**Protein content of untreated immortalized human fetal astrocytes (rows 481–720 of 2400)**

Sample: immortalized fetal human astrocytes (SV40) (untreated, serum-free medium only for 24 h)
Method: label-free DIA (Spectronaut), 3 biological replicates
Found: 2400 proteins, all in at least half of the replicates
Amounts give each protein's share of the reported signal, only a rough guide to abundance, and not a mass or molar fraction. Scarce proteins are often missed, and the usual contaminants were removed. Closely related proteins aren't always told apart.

| symbol | protein id | name | share (%) |
| --- | --- | --- | --- |
| PRMT1 | Q99873 | Protein arginine N-methyltransferase 1 | 0.036 |
| BUB3 | O43684 | Mitotic checkpoint protein BUB3 | 0.035 |
| P4HA2 | O15460 | Prolyl 4-hydroxylase subunit alpha-2 | 0.035 |
| H2AZ1/H2AZ2 | P0C0S5 | Histone H2A.Z | 0.035 |
| USP14 | P54578 | Ubiquitin carboxyl-terminal hydrolase 14 | 0.035 |
| SCRN1 | Q12765 | Secernin-1 | 0.035 |
| LARS1 | Q9P2J5 | Leucine--tRNA ligase, cytoplasmic | 0.035 |
| CTNND1 | O60716 | Catenin delta-1 | 0.035 |
| MAPK3 | P27361 | Mitogen-activated protein kinase 3 | 0.035 |
| FXR1 | P51114 | RNA-binding protein FXR1 | 0.035 |
| PSMC1 | P62191 | 26S proteasome regulatory subunit 4 | 0.034 |
| DNMT1 | P26358 | DNA (cytosine-5)-methyltransferase 1 | 0.034 |
| HNRNPAB | Q99729 | Heterogeneous nuclear ribonucleoprotein A/B | 0.034 |
| OTUB1 | Q96FW1 | Ubiquitin thioesterase OTUB1 | 0.034 |
| PCMT1 | P22061 | Protein-L-isoaspartate(D-aspartate) O-methyltransferase | 0.034 |
| ALDH7A1 | P49419 | Alpha-aminoadipic semialdehyde dehydrogenase | 0.034 |
| STT3A | P46977 | Dolichyl-diphosphooligosaccharide--protein glycosyltransferase subunit STT3A | 0.034 |
| EIF4H | Q15056 | Eukaryotic translation initiation factor 4H | 0.034 |
| CRIP2 | P52943 | Cysteine-rich protein 2 | 0.034 |
| CNN3 | Q15417 | Calponin-3 | 0.034 |
| CAPZA2 | P47755 | F-actin-capping protein subunit alpha-2 | 0.034 |
| LIMA1 | Q9UHB6 | LIM domain and actin-binding protein 1 | 0.034 |
| AIP | O00170 | AH receptor-interacting protein | 0.034 |
| RPLP1 | P05386 | Large ribosomal subunit protein P1 | 0.034 |
| EIF3L | Q9Y262 | Eukaryotic translation initiation factor 3 subunit L | 0.033 |
| NQO1 | P15559 | NAD(P)H dehydrogenase [quinone] 1 | 0.033 |
| CYFIP1 | Q7L576 | Cytoplasmic FMR1-interacting protein 1 | 0.033 |
| AP2M1 | Q96CW1 | AP-2 complex subunit mu | 0.033 |
| YWHAH | Q04917 | 14-3-3 protein eta | 0.033 |
| RPS29 | P62273 | Small ribosomal subunit protein uS14 | 0.033 |
| PSMA5 | P28066 | Proteasome subunit alpha type-5 | 0.033 |
| CYB5R3 | P00387 | NADH-cytochrome b5 reductase 3 | 0.033 |
| CACYBP | Q9HB71 | Calcyclin-binding protein | 0.033 |
| AK2 | P54819 | Adenylate kinase 2, mitochondrial | 0.033 |
| PFAS | O15067 | Phosphoribosylformylglycinamidine synthase | 0.033 |
| ARPC2 | O15144 | Actin-related protein 2/3 complex subunit 2 | 0.032 |
| SEPTIN2 | Q15019 | Septin-2 | 0.032 |
| ATP6V1B2 | P21281 | V-type proton ATPase subunit B, brain isoform | 0.032 |
| GPD2 | P43304 | Glycerol-3-phosphate dehydrogenase, mitochondrial | 0.032 |
| ITGA3 | P26006 | Integrin alpha-3 | 0.032 |
| LAP3 | P28838 | Cytosol aminopeptidase | 0.032 |
| ERP44 | Q9BS26 | Endoplasmic reticulum resident protein 44 | 0.032 |
| PSMA7 | O14818 | Proteasome subunit alpha type-7 | 0.032 |
| ZNF185 | O15231 | Zinc finger protein 185 | 0.032 |
| NAP1L4 | Q99733 | Nucleosome assembly protein 1-like 4 | 0.032 |
| STAT1 | P42224 | Signal transducer and activator of transcription 1-alpha/beta | 0.032 |
| PSMB1 | P20618 | Proteasome subunit beta type-1 | 0.032 |
| EIF6 | P56537 | Eukaryotic translation initiation factor 6 | 0.032 |
| TP53 | P04637 | Cellular tumor antigen p53 | 0.032 |
| ANLN | Q9NQW6 | Anillin | 0.031 |
| TBCB | Q99426 | Tubulin-folding cofactor B | 0.031 |
| CSTB | P04080 | Cystatin-B | 0.031 |
| CPNE1 | Q99829 | Copine-1 | 0.031 |
| RAB6A | P20340 | Ras-related protein Rab-6A | 0.031 |
| DDX1 | Q92499 | ATP-dependent RNA helicase DDX1 | 0.031 |
| FEN1 | P39748 | Flap endonuclease 1 | 0.031 |
| ESD | P10768 | S-formylglutathione hydrolase | 0.031 |
| RPL10 | P27635 | Large ribosomal subunit protein uL16 | 0.031 |
| RPL14 | P50914 | Large ribosomal subunit protein eL14 | 0.03 |
| SSB | P05455 | Lupus La protein | 0.03 |
| RPL38 | P63173 | Large ribosomal subunit protein eL38 | 0.03 |
| KARS1 | Q15046 | Lysine--tRNA ligase | 0.03 |
| LRP1 | Q07954 | Prolow-density lipoprotein receptor-related protein 1 | 0.03 |
| TUBB2A | Q13885 | Tubulin beta-2A chain | 0.03 |
| ARPC3 | O15145 | Actin-related protein 2/3 complex subunit 3 | 0.03 |
| TOP2A | P11388 | DNA topoisomerase 2-alpha | 0.03 |
| CAPG | P40121 | Macrophage-capping protein | 0.03 |
| PSME1 | Q06323 | Proteasome activator complex subunit 1 | 0.03 |
| TCEA1 | P23193 | Transcription elongation factor A protein 1 | 0.03 |
| ARF3/ARF1 | P61204 | ADP-ribosylation factor 3 | 0.03 |
| MCAM | P43121 | Cell surface glycoprotein MUC18 | 0.03 |
| DYNLL2 | Q96FJ2 | Dynein light chain 2, cytoplasmic | 0.03 |
| PPP2R1B | P30154 | Serine/threonine-protein phosphatase 2A 65 kDa regulatory subunit A beta isoform | 0.03 |
| CD59 | P13987 | CD59 glycoprotein | 0.029 |
| AP1B1 | Q10567 | AP-1 complex subunit beta-1 | 0.029 |
| PSMD12 | O00232 | 26S proteasome non-ATPase regulatory subunit 12 | 0.029 |
| PSMD6 | Q15008 | 26S proteasome non-ATPase regulatory subunit 6 | 0.029 |
| AKAP12 | Q02952 | A-kinase anchor protein 12 | 0.029 |
| NSFL1C | Q9UNZ2 | NSFL1 cofactor p47 | 0.029 |
| DDT | P30046 | D-dopachrome decarboxylase | 0.029 |
| ALCAM | Q13740 | CD166 antigen | 0.029 |
| HINT1 | P49773 | Adenosine 5'-monophosphoramidase HINT1 | 0.029 |
| CDC37 | Q16543 | Hsp90 co-chaperone Cdc37 | 0.029 |
| GLOD4 | Q9HC38 | Glyoxalase domain-containing protein 4 | 0.029 |
| LONP1 | P36776 | Lon protease homolog, mitochondrial | 0.029 |
| PDHA1 | P08559 | Pyruvate dehydrogenase E1 component subunit alpha, somatic form, mitochondrial | 0.029 |
| RPL18A | Q02543 | Large ribosomal subunit protein eL20 | 0.029 |
| PFN2 | P35080 | Profilin-2 | 0.029 |
| DLST | P36957 | Dihydrolipoyllysine-residue succinyltransferase component of 2-oxoglutarate dehydrogenase complex, mitochondrial | 0.029 |
| IARS1 | P41252 | Isoleucine--tRNA ligase, cytoplasmic | 0.029 |
| CAPNS1 | P04632 | Calpain small subunit 1 | 0.029 |
| TMX1 | Q9H3N1 | Thioredoxin-related transmembrane protein 1 | 0.029 |
| CAD | P27708 | Multifunctional protein CAD | 0.029 |
| NAPA | P54920 | Alpha-soluble NSF attachment protein | 0.029 |
| DAD1 | P61803 | Dolichyl-diphosphooligosaccharide--protein glycosyltransferase subunit DAD1 | 0.029 |
| RBM39 | Q14498 | RNA-binding protein 39 | 0.028 |
| MYOF | Q9NZM1 | Myoferlin | 0.028 |
| EIF4A2 | Q14240 | Eukaryotic initiation factor 4A-II | 0.028 |
| ECHS1 | P30084 | Enoyl-CoA hydratase, mitochondrial | 0.028 |
| RPL36 | Q9Y3U8 | Large ribosomal subunit protein eL36 | 0.028 |
| GMPS | P49915 | GMP synthase [glutamine-hydrolyzing] | 0.028 |
| SRP14 | P37108 | Signal recognition particle 14 kDa protein | 0.028 |
| EIF3I | Q13347 | Eukaryotic translation initiation factor 3 subunit I | 0.028 |
| RAB2A | P61019 | Ras-related protein Rab-2A | 0.028 |
| SF3B2 | Q13435 | Splicing factor 3B subunit 2 | 0.028 |
| SERPINB6 | P35237 | Serpin B6 | 0.028 |
| TOP1 | P11387 | DNA topoisomerase 1 | 0.028 |
| GDI1 | P31150 | Rab GDP dissociation inhibitor alpha | 0.028 |
| NACA | E9PAV3 | Nascent polypeptide-associated complex subunit alpha, muscle-specific form | 0.027 |
| U2AF1 | Q01081 | Splicing factor U2AF 35 kDa subunit | 0.027 |
| HNRNPUL1 | Q9BUJ2 | Heterogeneous nuclear ribonucleoprotein U-like protein 1 | 0.027 |
| RPN2 | P04844 | Dolichyl-diphosphooligosaccharide--protein glycosyltransferase subunit 2 | 0.027 |
| IMMT | Q16891 | MICOS complex subunit MIC60 | 0.027 |
| MAPK1 | P28482 | Mitogen-activated protein kinase 1 | 0.027 |
| RPS10 | P46783 | Small ribosomal subunit protein eS10 | 0.027 |
| EPB41L2 | O43491 | Band 4.1-like protein 2 | 0.027 |
| RARS1 | P54136 | Arginine--tRNA ligase, cytoplasmic | 0.027 |
| CORO1B | Q9BR76 | Coronin-1B | 0.027 |
| NIBAN1 | Q9BZQ8 | Protein Niban 1 | 0.027 |
| TNPO1 | Q92973 | Transportin-1 | 0.027 |
| UPF1 | Q92900 | Regulator of nonsense transcripts 1 | 0.027 |
| MSH2 | P43246 | DNA mismatch repair protein Msh2 | 0.026 |
| RPL17 | P18621 | Large ribosomal subunit protein uL22 | 0.026 |
| SH3GL1 | Q99961 | Endophilin-A2 | 0.026 |
| CMPK1 | P30085 | UMP-CMP kinase | 0.026 |
| ABCE1 | P61221 | ATP-binding cassette sub-family E member 1 | 0.026 |
| FDPS | P14324 | Farnesyl pyrophosphate synthase | 0.026 |
| SEPTIN9 | Q9UHD8 | Septin-9 | 0.026 |
| COPG1 | Q9Y678 | Coatomer subunit gamma-1 | 0.026 |
| ATP6V1A | P38606 | V-type proton ATPase catalytic subunit A | 0.026 |
| SEC22B | O75396 | Vesicle-trafficking protein SEC22b | 0.026 |
| RPA1 | P27694 | Replication protein A 70 kDa DNA-binding subunit | 0.026 |
| SRSF9 | Q13242 | Serine/arginine-rich splicing factor 9 | 0.026 |
| ARPC1B | O15143 | Actin-related protein 2/3 complex subunit 1B | 0.026 |
| PGRMC2 | O15173 | Membrane-associated progesterone receptor component 2 | 0.026 |
| SMARCA5 | O60264 | SWI/SNF-related matrix-associated actin-dependent regulator of chromatin subfamily A member 5 | 0.025 |
| NEDD8 | Q15843 | Ubiquitin-like protein NEDD8 | 0.025 |
| CTSZ | Q9UBR2 | Cathepsin Z | 0.025 |
| RAB5B | P61020 | Ras-related protein Rab-5B | 0.025 |
| CLTB | P09497 | Clathrin light chain B | 0.025 |
| AP2A2 | O94973 | AP-2 complex subunit alpha-2 | 0.025 |
| RAD23B | P54727 | UV excision repair protein RAD23 homolog B | 0.025 |
| SLC25A24 | Q6NUK1 | Mitochondrial adenyl nucleotide antiporter SLC25A24 | 0.025 |
| EWSR1 | Q01844 | RNA-binding protein EWS | 0.025 |
| SUCLA2 | Q9P2R7 | Succinate--CoA ligase [ADP-forming] subunit beta, mitochondrial | 0.025 |
| ATP2A2 | P16615 | Sarcoplasmic/endoplasmic reticulum calcium ATPase 2 | 0.025 |
| SOD1 | P00441 | Superoxide dismutase [Cu-Zn] | 0.025 |
| RPL13 | P26373 | Large ribosomal subunit protein eL13 | 0.025 |
| PUF60 | Q9UHX1 | Poly(U)-binding-splicing factor PUF60 | 0.024 |
| FUBP3 | Q96I24 | Far upstream element-binding protein 3 | 0.024 |
| PSMA2 | P25787 | Proteasome subunit alpha type-2 | 0.024 |
| SRP9 | P49458 | Signal recognition particle 9 kDa protein | 0.024 |
| ATAD3A | Q9NVI7 | ATPase family AAA domain-containing protein 3A | 0.024 |
| RANGAP1 | P46060 | Ran GTPase-activating protein 1 | 0.024 |
| CBX3 | Q13185 | Chromobox protein homolog 3 | 0.024 |
| H1-0 | P07305 | Histone H1.0 | 0.024 |
| ACOT9 | Q9Y305 | Acyl-coenzyme A thioesterase 9, mitochondrial | 0.024 |
| PSMA3 | P25788 | Proteasome subunit alpha type-3 | 0.024 |
| TUBA4B | Q9H853 | Tubulin-like protein alpha-4B | 0.024 |
| ANXA7 | P20073 | Annexin A7 | 0.024 |
| RPS17 | P08708 | Small ribosomal subunit protein eS17 | 0.024 |
| NANS | Q9NR45 | N-acetylneuraminate-9-phosphate synthase | 0.024 |
| CNDP2 | Q96KP4 | Cytosolic non-specific dipeptidase | 0.024 |
| CARS1 | P49589 | Cysteine--tRNA ligase, cytoplasmic | 0.024 |
| RPS26 | P62854 | Small ribosomal subunit protein eS26 | 0.024 |
| GNG12 | Q9UBI6 | Guanine nucleotide-binding protein G(I)/G(S)/G(O) subunit gamma-12 | 0.024 |
| RRBP1 | Q9P2E9 | Ribosome-binding protein 1 | 0.024 |
| CAPZA1 | P52907 | F-actin-capping protein subunit alpha-1 | 0.024 |
| SEC24C | P53992 | Protein transport protein Sec24C | 0.024 |
| NUTF2 | P61970 | Nuclear transport factor 2 | 0.024 |
| HLA-B | P01889 | HLA class I histocompatibility antigen, B alpha chain | 0.023 |
| PSMC6 | P62333 | 26S proteasome regulatory subunit 10B | 0.023 |
| RTCB | Q9Y3I0 | RNA-splicing ligase RtcB homolog | 0.023 |
| P3H1 | Q32P28 | Prolyl 3-hydroxylase 1 | 0.023 |
| LMO7 | Q8WWI1 | LIM domain only protein 7 | 0.023 |
| PSMD13 | Q9UNM6 | 26S proteasome non-ATPase regulatory subunit 13 | 0.023 |
| CCAR2 | Q8N163 | Cell cycle and apoptosis regulator protein 2 | 0.023 |
| NUDT21 | O43809 | Cleavage and polyadenylation specificity factor subunit 5 | 0.023 |
| RPL37A | P61513 | Large ribosomal subunit protein eL43 | 0.023 |
| PSMD11 | O00231 | 26S proteasome non-ATPase regulatory subunit 11 | 0.023 |
| PEPD | P12955 | Xaa-Pro dipeptidase | 0.023 |
| AP2B1 | P63010 | AP-2 complex subunit beta | 0.023 |
| CTNNB1 | P35222 | Catenin beta-1 | 0.023 |
| SNU13 | P55769 | NHP2-like protein 1 | 0.023 |
| SAR1A | Q9NR31 | Small COPII coat GTPase SAR1A | 0.023 |
| CDKN2A | P42771 | Cyclin-dependent kinase inhibitor 2A | 0.023 |
| SF3A1 | Q15459 | Splicing factor 3A subunit 1 | 0.023 |
| UBA6 | A0AVT1 | Ubiquitin-like modifier-activating enzyme 6 | 0.023 |
| FERMT2 | Q96AC1 | Fermitin family homolog 2 | 0.023 |
| EIF2S2 | P20042 | Eukaryotic translation initiation factor 2 subunit 2 | 0.023 |
| RBM3 | P98179 | RNA-binding protein 3 | 0.023 |
| ACAT1 | P24752 | Acetyl-CoA acetyltransferase, mitochondrial | 0.023 |
| TXNDC17 | Q9BRA2 | Thioredoxin domain-containing protein 17 | 0.023 |
| ATP5F1C | P36542 | ATP synthase F(1) complex subunit gamma, mitochondrial | 0.023 |
| PRKAR1A | P10644 | cAMP-dependent protein kinase type I-alpha regulatory subunit | 0.023 |
| P4HA1 | P13674 | Prolyl 4-hydroxylase subunit alpha-1 | 0.023 |
| PRDX4 | Q13162 | Peroxiredoxin-4 | 0.023 |
| NUP93 | Q8N1F7 | Nuclear pore complex protein Nup93 | 0.022 |
| LRRC47 | Q8N1G4 | Leucine-rich repeat-containing protein 47 | 0.022 |
| ARHGEF2 | Q92974 | Rho guanine nucleotide exchange factor 2 | 0.022 |
| ITGAV | P06756 | Integrin alpha-V | 0.022 |
| UGP2 | Q16851 | UTP--glucose-1-phosphate uridylyltransferase | 0.022 |
| EIF4G2 | P78344 | Eukaryotic translation initiation factor 4 gamma 2 | 0.022 |
| IDH1 | O75874 | Isocitrate dehydrogenase [NADP] cytoplasmic | 0.022 |
| ACAT2 | Q9BWD1 | Acetyl-CoA acetyltransferase, cytosolic | 0.022 |
| DDX6 | P26196 | Probable ATP-dependent RNA helicase DDX6 | 0.022 |
| ANP32B | Q92688 | Acidic leucine-rich nuclear phosphoprotein 32 family member B | 0.022 |
| PSMD8 | P48556 | 26S proteasome non-ATPase regulatory subunit 8 | 0.022 |
| CAP2 | P40123 | Adenylyl cyclase-associated protein 2 | 0.022 |
| FBL | P22087 | rRNA 2'-O-methyltransferase fibrillarin | 0.022 |
| DNAJB1 | P25685 | DnaJ homolog subfamily B member 1 | 0.022 |
| RCC1 | P18754 | Regulator of chromosome condensation | 0.022 |
| APEH | P13798 | Acylamino-acid-releasing enzyme | 0.022 |
| NT5E | P21589 | 5'-nucleotidase | 0.021 |
| SGTA | O43765 | Small glutamine-rich tetratricopeptide repeat-containing protein alpha | 0.021 |
| NUP98 | P52948 | Nuclear pore complex protein Nup98-Nup96 | 0.021 |
| DYNC1I2 | Q13409 | Cytoplasmic dynein 1 intermediate chain 2 | 0.021 |
| XPO1 | O14980 | Exportin-1 | 0.021 |
| CDC42 | P60953 | Cell division control protein 42 homolog | 0.021 |
| DNAJC9 | Q8WXX5 | DnaJ homolog subfamily C member 9 | 0.021 |
| COPS4 | Q9BT78 | COP9 signalosome complex subunit 4 | 0.021 |
| ACP1 | P24666 | Low molecular weight phosphotyrosine protein phosphatase | 0.021 |
| THY1 | P04216 | Thy-1 membrane glycoprotein | 0.021 |
| TXN | P10599 | Thioredoxin | 0.021 |
| DBN1 | Q16643 | Drebrin | 0.021 |
| NUDT5 | Q9UKK9 | ADP-sugar pyrophosphatase | 0.021 |
| GLG1 | Q92896 | Golgi apparatus protein 1 | 0.021 |
| PSMC4 | P43686 | 26S proteasome regulatory subunit 6B | 0.021 |
| EMD | P50402 | Emerin | 0.021 |
| UBE2L3 | P68036 | Ubiquitin-conjugating enzyme E2 L3 | 0.021 |
| EIF4B | P23588 | Eukaryotic translation initiation factor 4B | 0.021 |
| PCK2 | Q16822 | Phosphoenolpyruvate carboxykinase [GTP], mitochondrial | 0.021 |
| SNX3 | O60493 | Sorting nexin-3 | 0.021 |
| ALDH9A1 | P49189 | 4-trimethylaminobutyraldehyde dehydrogenase | 0.021 |
| CLTA | P09496 | Clathrin light chain A | 0.021 |
| RRM2 | P31350 | Ribonucleoside-diphosphate reductase subunit M2 | 0.021 |
| CSDE1 | O75534 | Cold shock domain-containing protein E1 | 0.021 |
| VARS1 | P26640 | Valine--tRNA ligase | 0.021 |
| GLUL | P15104 | Glutamine synthetase | 0.02 |
| TXNRD1 | Q16881 | Thioredoxin reductase 1, cytoplasmic | 0.02 |